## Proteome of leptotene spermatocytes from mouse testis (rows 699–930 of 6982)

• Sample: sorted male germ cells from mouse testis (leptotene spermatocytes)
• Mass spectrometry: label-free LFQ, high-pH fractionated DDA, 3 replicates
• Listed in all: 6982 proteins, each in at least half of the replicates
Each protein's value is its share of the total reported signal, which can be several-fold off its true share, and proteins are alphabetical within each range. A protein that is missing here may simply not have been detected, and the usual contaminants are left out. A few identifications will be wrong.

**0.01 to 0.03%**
Symbol,Name
Acad9,"Complex I assembly factor ACAD9, mitochondrial"
Actl6a,Actin-like protein 6A
Adk,Adenosine kinase
Afdn,Afadin
Afg3l2,Mitochondrial inner membrane m-AAA protease component AFG3L2
Agps,"Alkyldihydroxyacetonephosphate synthase, peroxisomal"
Ahcyl2,Putative adenosylhomocysteinase 3
Ankrd17,Ankyrin repeat domain-containing protein 17
Ap1b1,AP-1 complex subunit beta-1
Ap1m1,AP-1 complex subunit mu-1
Ap2a2,AP-2 complex subunit alpha-2
Apex1,DNA repair nuclease/redox regulator APEX1
Arhgap1,Rho GTPase-activating protein 1
Atad3a,ATPase family AAA domain-containing protein 3A
Atm,Serine-protein kinase ATM
Atp5f1c,"ATP synthase F(1) complex subunit gamma, mitochondrial"
Atp6v1b2,"V-type proton ATPase subunit B, brain isoform"
Atp6v1h,V-type proton ATPase subunit H
Atxn2l,Ataxin-2-like protein
Bcas2,Pre-mRNA-splicing factor SPF27
Blmh,Bleomycin hydrolase
Btf3l4,Transcription factor BTF3 homolog 4
Caprin2,Caprin-2
Cars1,"Cysteine--tRNA ligase, cytoplasmic"
Cbx1,Chromobox protein homolog 1
Ccar1,Cell division cycle and apoptosis regulator protein 1
Celf1,CUGBP Elav-like family member 1
Cep55,Centrosomal protein of 55 kDa
Chchd6,MICOS complex subunit Mic25
Chmp4b,Charged multivesicular body protein 4b
Cisd1,CDGSH iron-sulfur domain-containing protein 1
Clip1,CAP-Gly domain-containing linker protein 1
Clip2,CAP-Gly domain-containing linker protein 2
Cops3,COP9 signalosome complex subunit 3
Cops6,COP9 signalosome complex subunit 6
Cox6c,Cytochrome c oxidase subunit 6C
Cpne1,Copine-1
Cpsf1,Cleavage and polyadenylation specificity factor subunit 1
Cstf2,Cleavage stimulation factor subunit 2
Ctnna1,Catenin alpha-1
Cul1,Cullin-1
Cul4a,Cullin-4A
Cul4b,Cullin-4B
Cyb5b,Cytochrome b5 type B
Cyrib,CYFIP-related Rac1 interactor B
D1Pas1,Putative ATP-dependent RNA helicase Pl10
Dazap1,DAZ-associated protein 1
Dazl,Deleted in azoospermia-like
Dbnl,Drebrin-like protein
Dcps,m7GpppX diphosphatase
Dctn1,Dynactin subunit 1
Dctn2,Dynactin subunit 2
Ddb2,DNA damage-binding protein 2
Ddhd2,Triacylglycerol hydrolase DDHD2
Ddt,D-dopachrome decarboxylase
Dhx36,ATP-dependent DNA/RNA helicase DHX36
Dlat,"Dihydrolipoyllysine-residue acetyltransferase component of pyruvate dehydrogenase complex, mitochondrial"
Dnajb11,DnaJ homolog subfamily B member 11
Dnajc7,DnaJ homolog subfamily C member 7
Dnajc8,DnaJ homolog subfamily C member 8
Dus2,tRNA-dihydrouridine(20) synthase [NAD(P)+]-like
Eif1b,Eukaryotic translation initiation factor 1b
Eif2b2,Translation initiation factor eIF2B subunit beta
Eif2b5,Translation initiation factor eIF2B subunit epsilon
Eif3e,Eukaryotic translation initiation factor 3 subunit E
Eif3f,Eukaryotic translation initiation factor 3 subunit F
Eif3g,Eukaryotic translation initiation factor 3 subunit G
Eif3h,Eukaryotic translation initiation factor 3 subunit H
Eif4g2,Eukaryotic translation initiation factor 4 gamma 2
Eif6,Eukaryotic translation initiation factor 6
Elac2,Zinc phosphodiesterase ELAC protein 2
Elavl2,ELAV-like protein 2
Elob,Elongin-B
Emc1,ER membrane protein complex subunit 1
Epb41l2,Band 4.1-like protein 2
Erp29,Endoplasmic reticulum resident protein 29
Erp44,Endoplasmic reticulum resident protein 44
Esf1,ESF1 homolog
Etf1,Eukaryotic peptide chain release factor subunit 1
Ewsr1,RNA-binding protein EWS
Fam98b,Protein FAM98B
Flnb,Filamin-B
Ftl1,Ferritin light chain 1
G3bp2,Ras GTPase-activating protein-binding protein 2
Gfus,GDP-L-fucose synthase
Glo1,Lactoylglutathione lyase
Glrx3,Glutaredoxin-3
Glyr1,Cytokine-like nuclear factor N-PAC
Gmfb,Glia maturation factor beta
Gnpda1,Glucosamine-6-phosphate deaminase 1
Got2,"Aspartate aminotransferase, mitochondrial"
Gps1,COP9 signalosome complex subunit 1
Grb2,Growth factor receptor-bound protein 2
Gss,Glutathione synthetase
Gtf2i,General transcription factor II-I
Gtpbp4,GTP-binding protein 4
Hccs,Holocytochrome c-type synthase
Hdac4,Histone deacetylase 4
Herc2,E3 ubiquitin-protein ligase HERC2
Hmbs,Porphobilinogen deaminase
Hnrnpul1,Heterogeneous nuclear ribonucleoprotein U-like protein 1
Hp1bp3,Heterochromatin protein 1-binding protein 3
Htt,Huntingtin
Ik,Protein Red
Kiaa1671,Uncharacterized protein KIAA1671
Kif15,Kinesin-like protein KIF15
Kif2a,Kinesin-like protein KIF2A
Ldhc,L-lactate dehydrogenase C chain
Lig3,DNA ligase 3
Lrrc59,Leucine-rich repeat-containing protein 59
Lta4h,Leukotriene A-4 hydrolase
Luc7l2,Putative RNA-binding protein Luc7-like 2
Luc7l3,Luc7-like protein 3
Manf,Mesencephalic astrocyte-derived neurotrophic factor
Mcmbp,Mini-chromosome maintenance complex-binding protein
Mdc1,Mediator of DNA damage checkpoint protein 1
Mdh1,"Malate dehydrogenase, cytoplasmic"
Me2,"NAD-dependent malic enzyme, mitochondrial"
Mif,Macrophage migration inhibitory factor
Mogs,Mannosyl-oligosaccharide glucosidase
Mrto4,mRNA turnover protein 4 homolog
Mta2,Metastasis-associated protein MTA2
Mtch2,Mitochondrial carrier homolog 2
Mthfd1,"C-1-tetrahydrofolate synthase, cytoplasmic"
Mycbp,c-Myc-binding protein
Mycbp2,E3 ubiquitin-protein ligase MYCBP2
Naa50,N-alpha-acetyltransferase 50
Ncapd2,Condensin complex subunit 1
Nedd4,E3 ubiquitin-protein ligase NEDD4
Nop58,Nucleolar protein 58
Npc2,NPC intracellular cholesterol transporter 2
Npepps,Puromycin-sensitive aminopeptidase
Nt5c2,Cytosolic purine 5'-nucleotidase
Nup214,Nuclear pore complex protein Nup214
Nup54,Nuclear pore complex protein Nup54
Nup62,Nuclear pore glycoprotein p62
Oat,"Ornithine aminotransferase, mitochondrial"
Ociad1,OCIA domain-containing protein 1
Otub1,Ubiquitin thioesterase OTUB1
Pacs1,Phosphofurin acidic cluster sorting protein 1
Pdcd4,Programmed cell death protein 4
Pds5a,Sister chromatid cohesion protein PDS5 homolog A
Pfas,Phosphoribosylformylglycinamidine synthase
Pfdn2,Prefoldin subunit 2
Pfdn5,Prefoldin subunit 5
Pfdn6,Prefoldin subunit 6
Pgam5,"Serine/threonine-protein phosphatase PGAM5, mitochondrial"
Pgm2l1,"Glucose 1,6-bisphosphate synthase"
Pgp,Glycerol-3-phosphate phosphatase
Piwil2,Piwi-like protein 2
Plrg1,Pleiotropic regulator 1
Pnkp,Bifunctional polynucleotide phosphatase/kinase
Pnn,Pinin
Ppm1g,Protein phosphatase 1G
Ppp1cb,Serine/threonine-protein phosphatase PP1-beta catalytic subunit
Ppp1r12a,Protein phosphatase 1 regulatory subunit 12A
Ppp1r7,Protein phosphatase 1 regulatory subunit 7
Ppp2r2a,Serine/threonine-protein phosphatase 2A 55 kDa regulatory subunit B alpha isoform
Prpf4,U4/U6 small nuclear ribonucleoprotein Prp4
Prpf40a,Pre-mRNA-processing factor 40 homolog A
Prrc2a,Protein PRRC2A
Psmb2,Proteasome subunit beta type-2
Psmb3,Proteasome subunit beta type-3
Psmb7,Proteasome subunit beta type-7
Psme2,Proteasome activator complex subunit 2
Psph,Phosphoserine phosphatase
Ptbp2,Polypyrimidine tract-binding protein 2
Ptk2,Focal adhesion kinase 1
Pus7,Pseudouridylate synthase 7 homolog
Pygb,"Glycogen phosphorylase, brain form"
Rab2a,Ras-related protein Rab-2A
Rab7a,Ras-related protein Rab-7a
Ranbp1,Ran-specific GTPase-activating protein
Rangap1,Ran GTPase-activating protein 1
Rbm15,RNA-binding protein 15
Rbm27,RNA-binding protein 27
Rbm3,RNA-binding protein 3
Relch,RAB11-binding protein RELCH
Rfc2,Replication factor C subunit 2
Rfc4,Replication factor C subunit 4
Rhoa/Rhoc,Transforming protein RhoA
Rock2,Rho-associated protein kinase 2
Rpa3,Replication protein A 14 kDa subunit
Rpl24,Large ribosomal subunit protein eL24
Rpl29,Large ribosomal subunit protein eL29
Rpl38,Large ribosomal subunit protein eL38
Rps15,Small ribosomal subunit protein uS19
Rps23,Small ribosomal subunit protein uS12
Rtn4,Reticulon-4
Smu1,WD40 repeat-containing protein SMU1
Snu13,NHP2-like protein 1
Snw1,SNW domain-containing protein 1
Snx2,Sorting nexin-2
Snx27,Sorting nexin-27
Son,Protein SON
Srp68,Signal recognition particle subunit SRP68
Ssr1,Translocon-associated protein subunit alpha
Strbp,Spermatid perinuclear RNA-binding protein
Stx12,Syntaxin-12
Stxbp1,Syntaxin-binding protein 1
Sugp1,SURP and G-patch domain-containing protein 1
Sycp1,Synaptonemal complex protein 1
Taf6,Transcription initiation factor TFIID subunit 6
Tbl2,Transducin beta-like protein 2
Tcea1,Transcription elongation factor A protein 1
Tdrkh,Tudor and KH domain-containing protein
Tex14,Inactive serine/threonine-protein kinase TEX14
Thrap3,Thyroid hormone receptor-associated protein 3
Thumpd1,THUMP domain-containing protein 1
Timm50,Mitochondrial import inner membrane translocase subunit TIM50
Top1,DNA topoisomerase 1
Top2b,DNA topoisomerase 2-beta
Tpm3,Tropomyosin alpha-3 chain
Tpt1,Translationally-controlled tumor protein
Trnt1,"CCA tRNA nucleotidyltransferase 1, mitochondrial"
Txnrd3,Thioredoxin reductase 3
Ubap2l,Ubiquitin-associated protein 2-like
Ubtf,Nucleolar transcription factor 1
Ubxn1,UBX domain-containing protein 1
Ufd1,Ubiquitin recognition factor in ER-associated degradation protein 1
Uqcrfs1,"Cytochrome b-c1 complex subunit Rieske, mitochondrial"
Utp20,Small subunit processome component 20 homolog
Vamp3,Vesicle-associated membrane protein 3
Vat1,Synaptic vesicle membrane protein VAT-1 homolog
Vdac3,Non-selective voltage-gated ion channel VDAC3
Vps26a,Vacuolar protein sorting-associated protein 26A
Vrk1,Serine/threonine-protein kinase VRK1
Xlr5c,X-linked lymphocyte-regulated protein 5C
Xrn2,5'-3' exoribonuclease 2
Yars1,"Tyrosine--tRNA ligase, cytoplasmic"
Ykt6,Synaptobrevin homolog YKT6
Znf638,Zinc finger protein 638